**CELE_F37C12.3 (Acyl carrier protein), Caenorhabditis elegans**

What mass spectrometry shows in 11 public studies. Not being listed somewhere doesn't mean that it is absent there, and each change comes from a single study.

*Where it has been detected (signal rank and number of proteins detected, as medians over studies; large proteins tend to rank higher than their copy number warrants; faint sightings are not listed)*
* whole body: no. 600 of 5100 (3 studies, 450 to 820)
* whole organism: no. 1100 of 4100 (2 studies, 850 to 1300)
* whole animal: no. 1400 of 6000 (1 study)
* adult worm: no. 860 of 2100 (1 study)
* intestine: no. 930 of 2100 (1 study)
* gonad: no. 1100 of 2500 (1 study)
* larva: no. 1400 of 3300 (1 study)
* dauer larva: no. 1500 of 3100 (1 study)
* young adult: no. 2200 of 5200 (2 studies, 660 to 3700)

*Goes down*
* single whole adult Caenorhabditis elegans worms; adult day 10 vs adult day 1: 1.5× (n=10)

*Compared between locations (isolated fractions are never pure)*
* Caenorhabditis elegans; gonad vs intestine, tissue pooled from five worms: 2.6× lower (n=4)
* Caenorhabditis elegans; gonad vs intestine: 2× lower (n=3)